# DFG5, Mannan endo-1,6-alpha-mannosidase DFG5, Saccharomyces cerevisiae

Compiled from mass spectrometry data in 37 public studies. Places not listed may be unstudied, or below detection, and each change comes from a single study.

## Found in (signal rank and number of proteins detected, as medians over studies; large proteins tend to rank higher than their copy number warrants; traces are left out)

- meiotic cells  #1600 of 2600 (1 study)
- cultured cells  #2000 of 3700 (34 studies, middle half 1700 to 2400)

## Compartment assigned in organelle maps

- plasma membrane  yeast cells

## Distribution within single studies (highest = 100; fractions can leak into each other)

- fractions of cultured cells: ER membranes, Rtn1 immunoisolation 100, carbonate-washed membranes 40, crude membranes 18, whole 9
- fractions of cultured cells: 12,000 g pellet 100, 1,000 g pellet 65, 6,000 g pellet 65, 3,000 g pellet 60, down to 78,000 g pellet 6

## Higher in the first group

- wild-type Saccharomyces cerevisiae cells grown in SCD medium; tunicamycin (4 h) vs untreated: 3.9x (n=4)
- wild-type Saccharomyces cerevisiae cells grown in SCD medium; tunicamycin (4 h) vs untreated, in rpn4 deletion cells: 2.7x (n=4)
- diploid SK1 budding yeast cells; 5 h vs 0 h in sporulation medium: 1.6x (n=3)
- diploid SK1 budding yeast cells; 10 h vs 0 h in sporulation medium: 3.1x (n=3)
- whole-cell homogenate of Saccharomyces cerevisiae (strain SSY122) cells grown in SCD medium; 2 ug/ml tunicamycin (3 h) vs untreated: 3.2x (n=3)

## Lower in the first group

- Saccharomyces cerevisiae cells; 42 °C for 60 min vs 25 °C, wild type: quantified only in WT soluble 25C (n=3)
- Saccharomyces cerevisiae cells; 42 °C for 60 min vs 25 °C, Hsf1-depleted Msn2/4-deleted cells: 2.5x (n=3)

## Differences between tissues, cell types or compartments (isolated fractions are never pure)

- Saccharomyces cerevisiae cells expressing Elo3 bait grown in SCD complete medium; Elo3-isolated ER membranes vs whole cell lysate: 10x higher (n=3)
- Saccharomyces cerevisiae cells expressing Rtn1 bait grown in SCD complete medium; Rtn1-isolated ER membranes vs whole cell lysate: 9x higher (n=3)